**TG 17:1_32:1**

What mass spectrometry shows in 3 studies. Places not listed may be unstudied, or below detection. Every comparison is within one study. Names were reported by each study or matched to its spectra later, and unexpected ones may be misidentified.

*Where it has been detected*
- blood serum (Bos taurus) [1 study]
- blood plasma (Homo sapiens) [1 study]
- blood plasma (Mus musculus) [1 study]

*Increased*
- plasma of mice bearing WM47 human melanoma xenografts | long-chain triglyceride ketogenic diet vs control diet | 3.9× (n=7)
- plasma of mice bearing WM47 human melanoma xenografts | LCT-MCT ketogenic diet vs control diet | 2.3× (n=7)